## RIC8B – Chaperone Ric-8B in Homo sapiens [Q9NVN3]

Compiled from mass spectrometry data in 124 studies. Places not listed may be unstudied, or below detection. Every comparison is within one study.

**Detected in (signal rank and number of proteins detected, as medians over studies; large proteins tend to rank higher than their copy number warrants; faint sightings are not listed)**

vertebra — rank 650 of 5700 (1 study)
blastocyst — rank 1100 of 5800 (1 study)
skull — rank 1300 of 5100 (1 study)
LPS141 cells — rank 1700 of 6600 (1 study)
A2780 cells — rank 1800 of 7300 (1 study)
pelvis — rank 1700 of 5400 (1 study)
cholangiocytes — rank 2100 of 7500 (1 study)
germinal vesicle oocytes — rank 2000 of 6000 (1 study)
2-cell embryo — rank 2200 of 6100 (1 study)
substantia nigra — rank 2500 of 5200 (1 study)
LM2 cells — rank 3000 of 7400 (1 study)
SH-SY5Y cells — rank 3400 of 9000 (6 studies, 1800 to 4800)
PANC-1 cells — rank 3400 of 7600 (2 studies, 1700 to 5100)
pheochromocytoma cells — rank 2300 of 3600 (1 study)
occipital cortex — rank 2400 of 3800 (1 study)
embryoid bodies — rank 3400 of 7200 (1 study)
iPSC-derived cardiac cells — rank 3300 of 6800 (1 study)
GAMG cells — rank 3300 of 6600 (1 study)
HFFF2 cells (Homo sapiens with Human betaherpesvirus 5) — rank 3400 of 6800 (1 study)
CD8+ CAR-T cells — rank 3300 of 6400 (1 study)
pluripotent stem cells — rank 3100 of 5600 (1 study)
Jurkat cells — rank 3600 of 7300 (4 studies, 1400 to 5400)
pelvis bone marrow — rank 3200 of 5500 (1 study)
VCaP cells — rank 3600 of 7100 (1 study)
SK-MEL-28 cells — rank 4500 of 11000 (1 study)
HEK293 cells — rank 3800 of 7700 (9 studies, middle half 3200 to 4800)
embryonic stem cells — rank 4300 of 9300 (2 studies)
MDA-MB-231 cells — rank 4100 of 8500 (4 studies, 3400 to 6400)
PC-3 cells — rank 4000 of 7600 (3 studies, 3300 to 6200)
induced pluripotent stem cells — rank 4100 of 7900 (8 studies, middle half 3600 to 4900)
glioblastoma cells — rank 4300 of 8700 (2 studies, 4200 to 4500)
telencephalic organoids — rank 3600 of 5900 (1 study)
endothelial colony forming cells — rank 4300 of 8300 (1 study)
MEL202 R625G-DEG cells — rank 4200 of 7900 (1 study)
pancreatic islets — rank 3300 of 4700 (1 study)
DLD-1 cells — rank 4500 of 8900 (3 studies, 3100 to 4800)
Huh7 cells — rank 4100 of 7200 (1 study)
SW620 cells — rank 4000 of 6800 (1 study)
A549 cells — rank 4400 of 7700 (10 studies, middle half 3600 to 5000)
A375 cells — rank 4500 of 8000 (4 studies, 3500 to 5200)
iPSC-derived dopaminergic neurons — rank 4700 of 8800 (1 study)
HFFF2 cells — rank 4200 of 6700 (1 study)
gastric cancer cell lines — rank 4400 of 7500 (1 study)
Flp-In T-REx 293 cells — rank 4700 of 8300 (1 study)
HEK293T cells — rank 4800 of 8300 (6 studies, 2400 to 6700)
MAST109 cells — rank 5000 of 8700 (1 study)
HT-1080 cells — rank 5000 of 8900 (1 study)
induced neurons — rank 4800 of 8000 (2 studies, 4200 to 5300)
valve interstitial cells — rank 4600 of 7600 (1 study)
HepG2 cells — rank 4800 of 7900 (2 studies, 3800 to 5700)
KCNR cells — rank 5100 of 8700 (1 study)
Mast97 cells — rank 5100 of 8700 (1 study)
COR-L24 cells — rank 5100 of 8500 (1 study)
T-ALL cells — rank 4800 of 7500 (1 study)
HCT116 cells — rank 4900 of 7800 (5 studies, 2100 to 6400)
SW480 cells — rank 4600 of 6900 (1 study)
iPSC-derived neural cells — rank 5100 of 8300 (1 study)
KM12C cells — rank 4600 of 6800 (1 study)
293T cells (Homo sapiens with Severe acute respiratory syndrome coronavirus 2) — rank 4900 of 7600 (1 study)
293T cells — rank 4900 of 7600 (1 study)
pancreatic neuroendocrine neoplasm — rank 4700 of 7000 (1 study)
lymphoma cell lines — rank 5400 of 9100 (1 study)
Ewing sarcoma cells — rank 4900 of 7300 (1 study)
KM12SM cells — rank 4700 of 6700 (1 study)
A549-hACE2 cells (Homo sapiens with Severe acute respiratory syndrome coronavirus 2) — rank 4700 of 6700 (1 study)
hTERT RPE-1 cells — rank 5100 of 7800 (2 studies, 4500 to 5800)
foreskin fibroblasts — rank 5000 of 7200 (1 study)
PSN1 cells — rank 5600 of 8900 (1 study)
trophectoderm-like cells — rank 5700 of 8600 (1 study)
SNU-C5 cells — rank 5500 of 8000 (1 study)
LS180 cells — rank 6500 of 11000 (1 study)
SNU-C5 cells (Homo sapiens with Escherichia coli) — rank 6000 of 9100 (1 study)
HEK293 Flp-In cells — rank 5800 of 8400 (1 study)
1321N1 cells — rank 6700 of 11000 (1 study)
kidney tubular epithelial cells — rank 6200 of 9200 (1 study)
iPSC-derived cardiomyocytes — rank 6800 of 11000 (1 study)
prostate cancer cells — rank 6600 of 9600 (1 study)
D283 Med cells — rank 6700 of 9600 (1 study)

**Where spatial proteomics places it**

cytosol — NCI-H2009 cells, HEK293 cells
endoplasmic reticulum (UniProt gives cytoplasm and cell cortex) — iNeurons

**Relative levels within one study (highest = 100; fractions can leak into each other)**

LCC2 cells 100, BT-549 cells 74, MCF7 cells 65, HCC1569 cells 61, down to HCC1937 cells 40
CAL-51 cells 100, MDA-MB-157 cells 66, SUM149PT cells 64, T47D cells 60, down to BT-20 cells 49
BT-549 cells 100, MDA-MB-231 cells 88, HCC2157 cells 64, SUM185PE cells 55, down to HCC1937 cells 44
embryoid bodies 100, induced pluripotent stem cells 88, foreskin fibroblasts 49
P12-ICHIKAWA cells 100, BE-13 cells 76, CCRF-CEM cells 76, RPMI-8402 cells 76, down to MN-60 cells 24
vertebra 100, skull 77, pelvis 36

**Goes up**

adrenocortical tumour vs normal adrenal tissue — adrenal gland tissue from children — 1.7-fold (n=32)
cortical organoids (BrainPhys medium) vs undifferentiated iPSCs — 10-week cortical organoids differentiated from human induced pluripotent stem cells vs human induced pluripotent stem cells (UCLiOO017-A-1 line) — 2.6-fold (n=3)
5 µM FRB44 vs untreated — patient-derived GNS166 glioma stem cells cultured as adherent neural stem cell cultures — 1.6-fold (n=4)
auxin-induced UPF1 depletion (24 h) vs DMSO — human HCT116 cells with auxin-inducible degron-tagged UPF1 — 1.5-fold (n=4)
chronic heat stress 39 °C for 4 days vs 37 °C, wild type — human HEK293T cells — 2-fold (n=3)
chronic heat stress 39 °C for 4 days vs 37 °C, Hsp90α knockout — human HEK293T cells — 2.1-fold (n=3)
chronic heat stress 39 °C for 4 days vs 37 °C, Hsp90β knockout — human HEK293T cells — 3-fold (n=3)
iPSC 201B7 vs parental dermal fibroblasts — human induced pluripotent stem cells 201B7 vs human dermal fibroblasts HDF1388 in culture — 2.8-fold (n=3)
chronic BRAF-inhibitor resistant vs parental, both DMSO-treated — human K029A melanoma cells — 1.9-fold (n=3)
MALAT1 knockdown vs negative control — human LM3 hepatocellular carcinoma cells — quantified only in MALAT1 knockdown (n=3)
large cell neuroendocrine carcinoma vs adenocarcinoma — early-stage non-small cell lung cancer tumours — 1.6-fold (n=10)
wheldone (1 µM, 24 h) vs DMSO — human OV81.2 ovarian cancer cells — 1.6-fold (n=3)
day 8 vs day 0 of neuronal induction, 3D culture — human ReNcell neural stem cells differentiated into neurons — 1.4-fold (n=2)
day 18 vs day 0 of neuronal induction, 3D culture — human ReNcell neural stem cells differentiated into neurons — 1.6-fold (n=2)
retinoic acid then retinoic acid plus TPA in 10% FBS for 6 days vs undifferentiated — human SH-SY5Y neuroblastoma cells — 1.6-fold (n=3)

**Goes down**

tubercidin vs DMSO, SARS-CoV infected — human A549-ACE2 cells — quantified only in SARS-CoV DMSO (n=4)
Torin plus CK2 inhibitor vs Torin alone — cultured human cells (FamB set) — 2-fold (n=4)
Torin plus ATR inhibitor vs Torin alone — cultured human cells (FamB set) — 1.9-fold (n=4)
embryoid body differentiation vs undifferentiated stem cells — embryoid bodies differentiated from human HS980 embryonic stem cells vs human HS980 embryonic stem cells — 1.5-fold (n=3)
day 2 vs day 0 of neuronal differentiation — H9 human embryonic stem cells differentiating into induced neurons by NGN2 induction — 1.3-fold (n=2)
day 4 vs day 0 of neuronal differentiation — H9 human embryonic stem cells differentiating into induced neurons by NGN2 induction — 1.5-fold (n=2)
day 6 vs day 0 of neuronal differentiation — H9 human embryonic stem cells differentiating into induced neurons by NGN2 induction — 1.3-fold (n=2)
day 10 vs day 0 of neuronal differentiation — H9 human embryonic stem cells differentiating into induced neurons by NGN2 induction — 1.4-fold (n=2)
day 12 vs day 0 of neuronal differentiation — H9 human embryonic stem cells differentiating into induced neurons by NGN2 induction — 1.4-fold (n=2)
day 7 of neuronal induction vs undifferentiated iPSCs — human iPSC-derived cells carrying doxycycline-inducible NGN2, cultured feeder-free — 1.9-fold (n=3)
day 14 of neuronal induction vs undifferentiated iPSCs — human iPSC-derived cells carrying doxycycline-inducible NGN2, cultured feeder-free — 1.6-fold (n=3)
day 17 of differentiation vs day 0 — human induced pluripotent stem cells differentiated into keratinocytes in culture — 1.7-fold (n=5)
day 3 of neuronal differentiation vs undifferentiated iPSCs — human KOLF2.1J iPSCs differentiated into neurons in culture — 1.5-fold (n=5)
day 7 of neuronal differentiation vs undifferentiated iPSCs — human KOLF2.1J iPSCs differentiated into neurons in culture — 1.8-fold (n=5)
day 10 of neuronal differentiation vs undifferentiated iPSCs — human KOLF2.1J iPSCs differentiated into neurons in culture — 1.8-fold (n=5)
day 14 of neuronal differentiation vs undifferentiated iPSCs — human KOLF2.1J iPSCs differentiated into neurons in culture — 1.6-fold (n=5)
day 21 of neuronal differentiation vs undifferentiated iPSCs — human KOLF2.1J iPSCs differentiated into neurons in culture — 1.6-fold (n=5)
day 4 of differentiation vs day 0 iPSCs — human Ff-I01 iPSCs differentiated into hepatocyte-like cells in 2D culture — 2.2-fold (n=2)
day 7 of differentiation vs day 0 iPSCs — human Ff-I01 iPSCs differentiated into hepatocyte-like cells in 2D culture — 2.8-fold (n=3)
day 9 of differentiation vs day 0 iPSCs — human Ff-I01 iPSCs differentiated into hepatocyte-like cells in 2D culture — 3.3-fold (n=3)
day 11 of differentiation vs day 0 iPSCs — human Ff-I01 iPSCs differentiated into hepatocyte-like cells in 2D culture — 4-fold (n=3); this study has 3 more such comparisons
RMC-7977 (168 h) vs DMSO — human PANC-1 pancreatic cancer cells — 1.6-fold (n=3)
day 59 duct-like organoids vs day 13 pancreatic progenitors — pancreatic cells differentiated in vitro from human embryonic stem cell line HUES8 — 2.1-fold (n=3)
MPP8 knockout vs non-targeting control — human SK-N-BE2 neuroblastoma cells expressing Cas9 — quantified only in NTC control (n=3)

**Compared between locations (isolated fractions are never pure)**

membrane/organelle fraction vs cytosol, resting cells — Homo sapiens CD4+ T cells — 1.9-fold lower (n=3)
skull vs pelvis — Homo sapiens — 1.9-fold higher (n=15)